== P-element somatic inhibitor, isoform C (Psi), Drosophila melanogaster [A1ZAK8] ==

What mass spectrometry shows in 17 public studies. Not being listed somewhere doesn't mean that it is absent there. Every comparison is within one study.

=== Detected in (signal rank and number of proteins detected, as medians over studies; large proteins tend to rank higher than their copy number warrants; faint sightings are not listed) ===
testis — #600 of 5700 (1 study)
embryo — #600 of 1600 (1 study)
S2R+ cells — #1200 of 4200 (1 study)
head — #1300 of 5300 (3 studies, 800 to 1600)
prepupa — #1800 of 6900 (1 study)
whole body — #1700 of 4900 (2 studies, 1700 to 1800)
larva — #2300 of 5100 (2 studies, 1800 to 2800)

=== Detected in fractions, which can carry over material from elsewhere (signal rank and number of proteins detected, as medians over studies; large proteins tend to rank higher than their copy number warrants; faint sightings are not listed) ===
L2-4 cells, soluble nuclear extract — #670 of 3800 (1 study)
brain, mitochondria — #500 of 2000 (1 study)
L2-4 cells, chromatin — #700 of 3400 (1 study)
embryo, nucleus — #780 of 3600 (1 study)
Kc167 cells, nucleus — #910 of 3600 (1 study)
S2 cells, lipid droplets — #1100 of 4100 (1 study)

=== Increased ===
dissected guts of adult male Drosophila melanogaster; P. entomophila infection (16 h) vs uninfected: 1.7-fold (n=5)
dissected guts of adult female Drosophila melanogaster; P. entomophila infection (16 h) vs uninfected: 2.7-fold (n=5)

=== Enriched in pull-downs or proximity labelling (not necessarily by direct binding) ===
oligo-dT polyA+ RNA pull-downs from Drosophila S2 cells; UV crosslinked vs non-crosslinked: 4.8-fold (n=3)

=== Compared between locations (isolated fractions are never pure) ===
Drosophila melanogaster; jump muscle vs flight muscle: 1.5-fold higher (n=2)